# Proteins captured by the internalizing antibody 2E7 versus control IgG from live cultured human cells with in situ crosslinking

The 2E7 antibody came from phage-display panning on live human cells and was selected because it is taken up into the cell, a property wanted for antibody–drug conjugates. To find the unknown membrane protein it binds, 2E7 or a non-specific control IgG was applied to living cells and chemically crosslinked in place, so that the antigen and its close neighbours stay attached. The bound proteins were then pulled down, separated by gel electrophoresis and identified by mass spectrometry.

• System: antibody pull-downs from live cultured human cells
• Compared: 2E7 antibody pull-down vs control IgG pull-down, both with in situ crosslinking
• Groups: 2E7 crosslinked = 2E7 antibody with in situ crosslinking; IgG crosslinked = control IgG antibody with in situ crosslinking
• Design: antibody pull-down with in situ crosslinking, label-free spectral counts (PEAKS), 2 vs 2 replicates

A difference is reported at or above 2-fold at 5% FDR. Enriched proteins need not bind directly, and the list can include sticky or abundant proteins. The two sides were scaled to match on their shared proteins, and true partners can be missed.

Of 794 proteins tested, 63 were enriched.

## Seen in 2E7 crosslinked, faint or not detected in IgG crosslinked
• ITGA3 [P26006]: 2/2 replicates
• LSR [Q86X29]: 2/2 replicates
• AP2A1 [O95782]: 2/2 replicates
• CD44 [P16070]: 2/2 replicates
• PTGFRN [Q9P2B2]: 2/2 replicates
• IGF2R [P11717]: 2/2 replicates
• IQGAP1 [P46940]: 2/2 replicates
• SLC2A1 [P11166]: 2/2 replicates
• SLC29A1 [Q99808]: 2/2 replicates
• EPCAM [P16422]: 2/2 replicates
• YES1 [P07947]: 2/2 replicates
• EGFR [P00533]: 2/2 replicates
• CCT5 [P48643]: 2/2 replicates
• HLA-A [P04439]: 2/2 replicates
• SLC7A5 [Q01650]: 2/2 replicates
• SLC7A1 [P30825]: 2/2 replicates
• SLC16A1 [P53985]: 2/2 replicates
• SLC38A2 [Q96QD8]: 2/2 replicates
• EHD4 [Q9H223]: 2/2 replicates
• SLC19A1 [P41440]: 2/2 replicates
• ATP1B3 [P54709]: 2/2 replicates
• ADGRE5 [P48960]: 2/2 replicates
• PPP1R13L [Q8WUF5]: 2/2 replicates
• AP2A2 [O94973]: 2/2 replicates
• STXBP2 [Q15833]: 2/2 replicates
• PPP2R1A [P30153]: 2/2 replicates
• IQSEC1 [Q6DN90]: 2/2 replicates
• GNB2 [P62879]: 2/2 replicates
• LLGL2 [Q6P1M3]: 2/2 replicates
• PTPN14 [Q15678]: 2/2 replicates
• KANK2 [Q63ZY3]: 2/2 replicates
• IMMT [Q16891]: 2/2 replicates
• SLC44A1 [Q8WWI5]: 2/2 replicates
• NPEPPS [P55786]: 2/2 replicates
• THSD4 [Q6ZMP0]: 2/2 replicates
• SLC39A14 [Q15043]: 2/2 replicates
• ITGAV [P06756]: 2/2 replicates
• LYN [P07948]: 2/2 replicates
• FOXK1 [P85037]: 2/2 replicates
• SNTB1 [Q13884]: 2/2 replicates
• PLS3 [P13797]: 2/2 replicates
• FAM83F [Q8NEG4]: 2/2 replicates
• PVR [P15151]: 2/2 replicates
• ATP6V0A1 [Q93050]: 2/2 replicates
• CSNK1D [P48730]: 2/2 replicates
• CDC5L [Q99459]: 2/2 replicates
• LGALS3 [P17931]: 2/2 replicates
• ZNF195 [O14628]: 2/2 replicates
• PRR4 [Q16378]: 2/2 replicates
• SCRIB [Q14160]: 2/2 replicates
• HLA-C [P10321]: 2/2 replicates
• NEO1 [Q92859]: 2/2 replicates
• SLC38A5 [Q8WUX1]: 2/2 replicates
• NCKAP1 [Q9Y2A7]: 2/2 replicates
• CASK [O14936]: 2/2 replicates
• ECE1 [P42892]: 2/2 replicates
• TACSTD2 [P09758]: 2/2 replicates
• LGALS1 [P09382]: 2/2 replicates
• FLII [Q13045]: 2/2 replicates
• CD276 [Q5ZPR3]: 2/2 replicates
• DBN1 [Q16643]: 2/2 replicates
• KIF2A [O00139]: 2/2 replicates
• ITCH [Q96J02]: 2/2 replicates

Most of the leading proteins sit at the cell surface, including integrin alpha-3, CD44, EPCAM, EGFR, PTGFRN, the glucose transporter SLC2A1 and the nucleoside transporter SLC29A1. The endocytic adaptor AP2A1 and the mannose-6-phosphate receptor IGF2R also appear, which fits an antibody that is internalized. Crosslinking also captures proteins lying next to the antigen, so this list points to the antigen's membrane neighbourhood and does not by itself single out the one protein that 2E7 binds.